**Metabolites detected in serum of 16-week-old vehicle-treated control mice (Mus musculus) (1 to 316 of 633)**

This is the oldest control group of a time course modelling the progression from fatty liver to liver cancer. Male mice received vehicle at 15 days of age and had been on a high-fat diet since 4 weeks of age. Serum was collected at ZT8 and analysed by untargeted HILIC LC-MS in positive ion mode.

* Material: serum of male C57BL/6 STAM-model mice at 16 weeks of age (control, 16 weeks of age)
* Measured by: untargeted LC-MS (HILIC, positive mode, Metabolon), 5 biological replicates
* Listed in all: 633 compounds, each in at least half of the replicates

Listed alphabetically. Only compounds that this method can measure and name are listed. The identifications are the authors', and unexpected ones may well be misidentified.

* 1,5-Anhydroglucitol
* 1-Methyl-4-imidazoleacetic acid
* 1-Methyl-5-imidazoleacetic acid
* 1-Methyladenosine
* 1-Methylhistamine
* 1-Methylhistidine
* 1-Methylinosine
* 1-Methylnicotinamide
* 1-Pyrroline-5-carboxylic acid
* 1-Ribosylimidazoleacetic acid (tentative)
* 12,13-DiHOME
* 12-HEPE
* 12-HETE
* 13-HODE or 9-HODE
* 14-HDoHE or 17-HDoHE
* 16-Hydroxypalmitic acid
* 2'-Deoxyuridine
* 2'-O-Methylcytidine
* 2,3-Dihydroxybutyric acid
* 2,3-Dihydroxyisovaleric acid
* 2,6-Dihydroxybenzoic acid
* 2-Amino-p-cresol sulfate
* 2-Aminoadipic acid
* 2-Aminobutyric acid
* 2-Aminoheptanoic acid
* 2-Aminooctanoic acid
* 2-Hydroxy-3-methylvaleric acid
* 2-Hydroxy-4-(methylthio)butanoic acid
* 2-Hydroxyadipic acid
* 2-Hydroxyarachidic acid (tentative)
* 2-Hydroxybutyric acid or 2-Hydroxyisobutyric acid
* 2-Hydroxydecanoic acid
* 2-Hydroxyisocaproic acid
* 2-Hydroxyisovaleric acid
* 2-Hydroxylauric acid
* 2-Hydroxyoleic acid
* 2-Hydroxypalmitic acid
* 2-Hydroxystearic acid
* 2-Ketogulonic acid
* 2-Methylbutyrylglycine
* 2-Methylcitric acid or Homocitric acid
* 2-O-Methylascorbic acid
* 2-Oxoadipic acid
* 2-Oxoarginine (tentative)
* 2-Oxoglutaric acid
* 3,4-Dihydroxybutyric acid
* 3-(4-Hydroxyphenyl)lactic acid
* 3-Amino-2-piperidone
* 3-Aminoisobutyric acid
* 3-Hydroxy-3-methylglutaric acid
* 3-Hydroxyadipic acid
* 3-Hydroxybutyric acid
* 3-Hydroxydecanoic acid
* 3-Hydroxydodecanoic acid
* 3-Hydroxyhexadecanoic acid
* 3-Hydroxyisovaleric acid
* 3-Hydroxyisovalerylcarnitine
* 3-Hydroxyoctanoic acid
* 3-Hydroxyoctanoylglycine
* 3-Hydroxyoleic acid (tentative)
* 3-Hydroxypropylmercapturic acid
* 3-Hydroxypyridine sulfate
* 3-Hydroxystearic acid
* 3-Hydroxysuberic acid
* 3-Hydroxytetradecanoic acid
* 3-Indoleglyoxylic acid
* 3-Methoxytyrosine
* 3-Methyl-2-oxobutanoic acid
* 3-Methylcrotonylglycine
* 3-Methylcytidine
* 3-Methylglutaconic acid
* 3-Methylhistidine
* 3-Phosphoglyceric acid
* 3-Ureidoisobutyric acid
* 3-Ureidopropionic acid
* 4-Acetamidobutanoic acid
* 4-Guanidinobutanoic acid
* 4-Hydroxyhippuric acid
* 4-Hydroxyphenylacetic acid sulfate
* 4-Hydroxyphenylpyruvic acid
* 4-Methylcatechol sulfate
* 4-Methylhexanoylglycine
* 4-Pyridoxic acid
* 4-Vinylguaiacol sulfate
* 4-Vinylphenol sulfate
* 5'-Methylthioadenosine
* 5,6-Dihydrouridine
* 5-(Galactosylhydroxy)lysine
* 5-Aminovaleric acid betaine
* 5-Hydroxyindoleacetic acid
* 5-Hydroxylysine
* 5-Methylcytidine
* 5-Methylthioribose (tentative)
* 7-Ketodeoxycholic acid
* 7-Methylguanine
* 7alpha-Hydroxy-3-oxo-4-cholestenoic acid
* 9,10-DiHOME
* Aconitic acid
* Adenine
* Adenosine
* Adipic acid
* ADMA or SDMA
* Alanine
* Allantoic acid
* Allantoin
* alpha-Ketoglutaramate (tentative)
* alpha-Tocopherol
* AMP
* Anserine
* Anthranilic acid
* Arabitol or Xylitol
* Arabonic acid or Xylonic acid
* Arachidonic acid
* Arginine
* Argininic acid (tentative)
* Argininosuccinic acid
* Ascorbic acid 3-sulfate (tentative)
* Asparagine
* Aspartic acid
* beta-Alanine
* Betaine
* Biliverdin
* Biopterin
* Butyric acid or Isobutyric acid
* Butyrylglycine
* C-Glycosyltryptophan
* Campesterol
* CAR 10:0
* CAR 10:0;OH
* CAR 10:1
* CAR 12:0
* CAR 12:1
* CAR 14:0
* CAR 14:1 (tentative)
* CAR 15:0 (tentative)
* CAR 16:0
* CAR 16:0;OH
* CAR 16:1 (tentative)
* CAR 17:0 (tentative)
* CAR 18:0
* CAR 18:1
* CAR 18:1;DC (tentative)
* CAR 18:1;OH
* CAR 18:2 (tentative)
* CAR 18:3 (tentative)
* CAR 20:0 (tentative)
* CAR 20:1 (tentative)
* CAR 20:2 (tentative)
* CAR 20:3 (tentative)
* CAR 20:4
* CAR 22:0 (tentative)
* CAR 24:0 (tentative)
* CAR 24:1 (tentative)
* CAR 2:0
* CAR 3:0
* CAR 3:0;DC
* CAR 4:0
* CAR 4:0;OH
* CAR 5:0
* CAR 6:0
* CAR 6:0;DC
* CAR 8:0
* CAR 8:0;OH
* Carboxyethyl-GABA
* Carnitine
* Carnosine
* Cer 18:0;O2/16:0
* Cer 18:0;O3/16:0
* Cer 18:1;O2/16:0
* Cer 18:1;O2/18:0 (tentative)
* Cer 18:2;O2/16:0 (tentative)
* Cer 18:2;O2/22:0 (tentative)
* Cer 38:1;O2 (tentative)
* Cer 42:3;O2 (tentative)
* Cholesterol
* Cholesterol sulfate
* Cholic acid
* Choline
* Cinnamoylglycine
* cis-3,4-Methyleneheptanoylcarnitine
* Citric acid
* Citronellic acid
* Citrulline
* CMP
* Corticosterone
* Creatine
* Creatinine
* Cystathionine
* Cysteine
* Cysteine-glutathione disulfide
* Cysteinylglycine disulfide (tentative)
* Cystine
* Cytidine
* Cytosine
* Decadienedioic acid (tentative)
* Deoxycarnitine
* Deoxycytidine
* DG 16:0_18:1 (tentative)
* DG 16:0_18:2 (tentative)
* DG 16:0_20:4 (tentative)
* DG 16:0_22:6 (tentative)
* DG 16:1_20:4 (tentative)
* DG 18:0/20:4 (tentative)
* DG 18:0_18:2 (tentative)
* DG 18:1_18:1 (tentative)
* DG 18:1_18:2
* DG 18:1_20:4 (tentative)
* DG 18:2_18:2 (tentative)
* DG 18:2_18:3 (tentative)
* DG 18:2_20:4 (tentative)
* DG 18:2_22:6 (tentative)
* DG 34:3 (tentative)
* DHA
* Dihydrobiopterin
* Dihydroorotic acid
* Dihydroxyacetone phosphate
* Dimethylglycine
* Dodecanedioic acid
* Eicosanedioic acid
* EPA
* Ergothioneine
* Ethylmalonic acid
* FA 10:0
* FA 10:1
* FA 10:1 (tentative)
* FA 11:1
* FA 12:0
* FA 12:1
* FA 12:2 (tentative)
* FA 14:1
* FA 15:0
* FA 16:1;DC (tentative)
* FA 16:2
* FA 16:3
* FA 17:0
* FA 17:1
* FA 18:3
* FA 19:0
* FA 19:1
* FA 20:0
* FA 20:1
* FA 20:2
* FA 20:3
* FA 22:1
* FA 22:2
* FA 22:3
* FA 22:3 (tentative)
* FA 22:4
* FA 22:5
* FA 24:6
* FA 6:0
* FA 7:0
* FA 8:0
* FMN
* Formiminoglutamic acid
* Fructose
* Fructosyllysine
* gamma-Glutamyl-epsilon-lysine
* gamma-Glutamylalanine
* gamma-Glutamylcitrulline (tentative)
* gamma-Glutamylglutamic acid
* gamma-Glutamylglutamine
* gamma-Glutamylglycine
* gamma-Glutamylhistidine
* gamma-Glutamylisoleucine (tentative)
* gamma-Glutamylleucine
* gamma-Glutamyllysine
* gamma-Glutamylmethionine
* gamma-Glutamylphenylalanine
* gamma-Glutamylserine
* gamma-Glutamylthreonine
* gamma-Glutamyltryptophan
* gamma-Glutamyltyrosine
* gamma-Glutamylvaline
* gamma-Tocopherol or beta-Tocopherol
* Gluconic acid
* Glucose
* Glucuronic acid
* Glutamic acid
* Glutamine
* Glutaric acid
* Glutathione disulfide
* Glyceric acid
* Glycerol
* Glycerol 3-phosphate
* Glycerophosphocholine
* Glycerophosphoethanolamine
* Glycerophosphoglycerol
* Glycerophosphoinositol (tentative)
* Glycerophosphoserine (tentative)
* Glycine
* Glycolic acid
* Glycylvaline
* Guanidoacetic acid
* Guanosine
* Gulonic acid (tentative)
* Heme
* Heptadecanedioic acid
* Hexadecanedioic acid
* Hexanoylglycine
* HexCer 16:1;O2/24:1 or HexCer 18:1;O2/22:1 (tentative)
* HexCer 18:1;O2/16:0
* HexCer 18:1;O2/18:0
* HexCer 18:1;O2/23:1 or HexCer 17:1;O2/24:1 (tentative)
* HexCer 18:1;O2/24:1 (tentative)
* HexCer 18:2;O2/22:0 (tentative)
* Hippuric acid
* Histamine
* Histidine
* Homoarginine
* Homocitrulline
* Hydantoin-5-propionic acid
* Hydroxyasparagine (tentative)
* Hydroxytrimethyllysine (tentative)
* Hypotaurine
* Imidazoleacetic acid

Compounds are listed alphabetically, not by abundance.